Phosphatidylethanolamine molecular species in wild-type mouse embryonic fibroblasts

Fibroblasts from wild-type mouse embryos were grown in serum-containing medium, and their phosphatidylethanolamine (PE) molecular species were measured by targeted tandem mass spectrometry. Each species is expressed as a fraction of total PE. The measured set includes plasmalogens (PE P-), which carry a vinyl-ether-linked chain at the first position and whose synthesis begins in peroxisomes.

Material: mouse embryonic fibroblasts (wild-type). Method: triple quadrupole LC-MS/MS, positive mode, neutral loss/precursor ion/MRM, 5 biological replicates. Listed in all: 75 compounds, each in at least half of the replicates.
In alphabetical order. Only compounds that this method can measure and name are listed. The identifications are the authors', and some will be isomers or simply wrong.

PE 14:0_18:2; PE 16:0/16:0; PE 16:0/18:1; PE 16:0/22:6; PE 16:0_16:1; PE 16:0_18:0; PE 16:0_18:2; PE 16:0_20:3; PE 16:0_20:4; PE 16:0_20:5; PE 16:0_22:4; PE 16:1_18:2; PE 16:1_22:6; PE 18:0_18:1; PE 18:0_18:2; PE 18:0_18:3; PE 18:0_20:1; PE 18:0_20:2; PE 18:0_20:3; PE 18:0_20:4; PE 18:0_20:5; PE 18:0_22:1; PE 18:0_22:2; PE 18:0_22:3; PE 18:0_22:4; PE 18:0_22:5; PE 18:0_22:6; PE 18:1/18:1.
PE 18:1/22:6; PE 18:1_18:2; PE 18:1_20:2; PE 18:1_20:3; PE 18:1_20:4; PE 18:1_20:5; PE 18:1_22:2; PE 18:1_22:4; PE 18:1_22:5; PE P-16:0/16:0; PE P-16:0/16:1; PE P-16:0/18:1; PE P-16:0/18:2; PE P-16:0/20:1; PE P-16:0/20:2; PE P-16:0/20:3; PE P-16:0/20:4; PE P-16:0/20:5; PE P-16:0/22:3; PE P-16:0/22:4; PE P-16:0/22:5; PE P-16:0/22:6; PE P-18:0/16:0; PE P-18:0/16:1; PE P-18:0/18:1; PE P-18:0/18:2; PE P-18:0/20:1; PE P-18:0/20:2.
PE P-18:0/20:3; PE P-18:0/20:4; PE P-18:0/20:5; PE P-18:0/22:4; PE P-18:0/22:5; PE P-18:0/22:6; PE P-18:1/16:0; PE P-18:1/16:1; PE P-18:1/18:1; PE P-18:1/18:2; PE P-18:1/20:1; PE P-18:1/20:2; PE P-18:1/20:3; PE P-18:1/20:4; PE P-18:1/20:5; PE P-18:1/22:3; PE P-18:1/22:4; PE P-18:1/22:5; PE P-18:1/22:6.

Ether-linked plasmalogen species with 16:0, 18:0 or 18:1 vinyl-ether chains account for about half of the PE species monitored (38 of 75). Many of these carry polyunsaturated fatty acids such as arachidonic (20:4) or docosahexaenoic (22:6) acid.